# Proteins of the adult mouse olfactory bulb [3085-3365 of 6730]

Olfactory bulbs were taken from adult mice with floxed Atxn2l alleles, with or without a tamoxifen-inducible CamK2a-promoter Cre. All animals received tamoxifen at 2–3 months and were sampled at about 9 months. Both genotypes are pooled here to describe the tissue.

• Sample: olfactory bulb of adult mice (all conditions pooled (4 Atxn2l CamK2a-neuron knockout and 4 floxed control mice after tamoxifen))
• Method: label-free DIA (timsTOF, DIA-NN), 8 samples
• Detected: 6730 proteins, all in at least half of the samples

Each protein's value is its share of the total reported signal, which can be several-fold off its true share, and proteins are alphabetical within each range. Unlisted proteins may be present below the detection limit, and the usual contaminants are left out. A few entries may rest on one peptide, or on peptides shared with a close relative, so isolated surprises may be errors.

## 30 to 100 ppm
• ABCA1
• ACBD5
• ACYP2
• ADAM9
• AGFG1
• AKAP5
• AKR1B15
• AKR7A2
• AKT2
• APPL2
• ARFGEF1
• ARHGAP17
• ARHGAP23
• ARHGEF11
• ARHGEF6
• ARMT1
• ASPHD2
• ATG5
• BCL7A
• BOD1
• BRINP1
• C11orf54
• CAPN5
• CCDC43
• CCDC90B
• CCN2
• CCNY
• CD2AP
• CDKN2AIP
• CLIP3
• CLUH
• CNTN3
• COPG1
• COX6A1
• CP
• CPNE3
• CRTC1
• CSNK1A1
• CTTNBP2NL
• CYP46A1
• CYTH1
• DCP1A
• DDX21
• DHX30
• DMAP1
• DMWD
• DOCK10
• EFR3A
• EIF1B
• ENPP6
• EPM2AIP1
• ERF
• EVI5
• fam234a (Family with sequence similarity 234 member A)
• FMN2
• FMOD
• FMR1
• FRMD4A
• FUBP3
• GDAP2
• GIGYF2
• GMPPA
• GOLGA7
• GSS
• GTF2F2
• GTF3C4
• H1-10
• HDDC2
• HID1
• HOPX
• HSDL1
• HTATSF1
• HYCC2
• IFT22
• IGSF21
• INIP
• INSR
• IRF2BPL
• ITIH3
• ITIH4
• ITSN2
• JAK1
• KAZN
• KCNIP2
• KSR2
• LAMA1
• LAMA2
• LAMB2
• LAMTOR2
• LEO1
• LMAN2L
• LSM1
• LYAR
• LYPD1
• LYST
• LZIC
• MAP4K3
• MAP6D1
• MBNL2
• MDGA1
• MIGA2
• MIPEP
• MRPL27
• MRPL3
• MRPL43
• MTARC2
• MTURN
• MYG1
• MYO1C
• NAA35
• NARS2
• NEBL
• NELFB
• NF2
• NID2
• NRBP2
• NRIP2
• NTRK3
• NUP155
• NUP210
• NUP98
• OBI1
• OSBPL6
• PAG1
• PCNA
• PDE6D
• PELO
• PIGK
• PIR
• PISD
• PLS1
• PLXNC1
• PNCK
• PNPT1
• POLR2L
• PPM1L
• PPP1R8
• PPP2R5B
• PRKAA1
• PRKACB
• PRORSD1P
• PTPMT1
• PTPN9
• PTPRR
• PYCR2
• RAB2B
• RABL2B
• RAPGEFL1
• RAPH1
• RBM26
• RBM3
• RBSN
• REM2
• RGS17
• RIMBP2
• RNF40
• RNF7
• RPA1
• RPS6KB1
• RUFY2
• SAMD12
• SAP30L
• SCAI
• SCYL1
• SEMA4B
• SERINC1
• SH2B1
• SH3BP5L
• SHTN1
• SLC9A6
• SMIM20
• SNRPA1
• SNX30
• SPG7
• SQSTM1
• SRP19
• STX5
• SUPT6H
• TACC2
• TATDN1
• TDRKH
• TFRC
• THUMPD1
• TMX3
• TNPO2
• TOP2A
• TP53BP1
• TP53I11
• TRPM3
• TTC5
• TTPAL
• UBE2J1
• UBE2L3
• UBE4B
• UBR7
• USP32
• UTRN
• VAMP1
• VPS13A
• VPS35L
• VPS37C
• YTHDC2
• ZPR1

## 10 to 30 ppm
• ADGRB2
• ADPRS
• ANKRD29
• ARAF
• ATP5MK
• BAG4
• BGN
• C1QTNF4
• C2CD4C
• CDK5R2
• CHM
• CHMP1B
• CIAO1
• CLPP
• CNNM3
• CPNE8
• CRBN
• CROCC
• DDX50
• DNAJB12
• DNER
• EEPD1
• EIF2B1
• EML4
• F8A3
• FAM120C (Constitutive coactivator of PPAR-gamma-like protein 2 isoform X1) from Odobenus rosmarus
• FAM50A
• FCHO2
• FEN1
• GATD1
• GOSR1
• GRM4
• GULP1
• HMG20A
• INPP5J
• KCNAB1
• KCNQ2
• KIAA1549L (UPF0606 protein KIAA1549L homolog isoform X2) from Odocoileus virginianus
• LARP7
• LEMD3
• LIMA1
• LMAN1
• LMO7
• LRP8
• LYSMD2
• MRPL40
• MTFP1
• NOP16
• NT5C1A
• NUDT11
• PALLD
• PBRM1
• PDCD10
• PDZD8
• PLD3
• PPP4R4
• REPS2
• RGS14
• SCOC
• SDHAF2
• SEPHS1
• SHC3
• SHISA4
• SLC4A5
• SPOCK2
• STAM2
• STK4
• SURF4
• TAX1BP3
• THOC3
• TMEM87A
• TNS1
• UBXN7
• UNK
• VWA5A
• WDR11
• WRNIP1
• ZNF385A (Zinc finger protein 385A) from Capra hircus